## Ddx18 – ATP-dependent RNA helicase in Rattus norvegicus

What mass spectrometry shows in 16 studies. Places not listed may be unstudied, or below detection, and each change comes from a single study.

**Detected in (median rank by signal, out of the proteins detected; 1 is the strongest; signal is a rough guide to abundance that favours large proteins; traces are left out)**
* heart primordium [no. 580 of 7200 (1 study)]
* RCS cells [no. 530 of 3400 (1 study)]
* primitive heart tube [no. 890 of 7100 (1 study)]
* INS-1 cells [no. 1000 of 5000 (1 study)]
* R28 cells [no. 1200 of 4200 (1 study)]
* INS-1E cells [no. 2300 of 10000 (1 study)]
* ovary [no. 1200 of 2400 (1 study)]
* astrocytes [no. 1600 of 3700 (1 study)]
* liver [no. 1700 of 3700 (2 studies, 970 to 2400)]
* thymus [no. 1800 of 3800 (1 study)]
* neurointermediate lobe of pituitary [no. 3300 of 7800 (1 study)]
* heart [no. 3200 of 6700 (1 study)]
* cardiomyocytes [no. 3100 of 5500 (1 study)]
* cultured neuronal cells [no. 3500 of 6300 (1 study)]

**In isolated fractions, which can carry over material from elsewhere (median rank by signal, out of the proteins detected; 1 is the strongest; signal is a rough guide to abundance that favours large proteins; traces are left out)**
* INS-1E cells, nucleus [no. 960 of 9300 (1 study)]
* INS-1E cells, membranes [no. 1300 of 9300 (1 study)]

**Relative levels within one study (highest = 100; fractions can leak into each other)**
* fractions of INS-1E cells: nucleus 100, membranes 48, whole 24, cytoplasm 1

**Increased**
* colonic epithelial cells isolated from male Wistar Munich rats | bile acid diet (1% w/w, 10 days) vs control diet | 1.4-fold (n=5)
* neonatal rat ventricular myocytes in culture | Tbx18 transduction vs GFP transduction | 1.3-fold (n=5)

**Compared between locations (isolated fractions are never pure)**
* Rattus norvegicus INS-1E cells | cytoplasm vs total lysate | 22-fold lower (n=3)
* Rattus norvegicus INS-1E cells | membrane fraction vs total lysate | 1.6-fold higher (n=3)
* Rattus norvegicus INS-1E cells | nucleus vs total lysate | 4-fold higher (n=3)